## Staphylococcus aureus SAUSA300_2563, Putative transcriptional regulator [A0A0H2XID1]

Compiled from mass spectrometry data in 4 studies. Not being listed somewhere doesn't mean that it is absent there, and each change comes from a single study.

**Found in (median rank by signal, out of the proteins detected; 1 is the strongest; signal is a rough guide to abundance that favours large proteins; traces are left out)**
- cultured cells [#1000 of 1900 (3 studies, 760 to 1000)]

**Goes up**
- 16 h vs 3 h of growth, in secreted proteins from Staphylococcus aureus USA300 LAC cultures grown in TSB: 3× (n=4)
- growth on bovine serum vs growth on BHI, in Staphylococcus aureus JE2 (MRSA) cultures grown on agar: 1.6× (n=5)